**Rhox13 – Homeobox protein Rhox13 in Mus musculus**

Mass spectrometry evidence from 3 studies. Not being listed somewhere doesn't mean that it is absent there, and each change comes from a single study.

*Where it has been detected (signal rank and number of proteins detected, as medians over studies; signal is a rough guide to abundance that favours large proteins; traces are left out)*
• spermatocytes: no. 1600 of 7000 (1 study)
• testis: no. 4000 of 8900 (2 studies, 3300 to 4600)
• round spermatids: no. 4300 of 7000 (1 study)
• spermatogonia: no. 5000 of 7300 (1 study)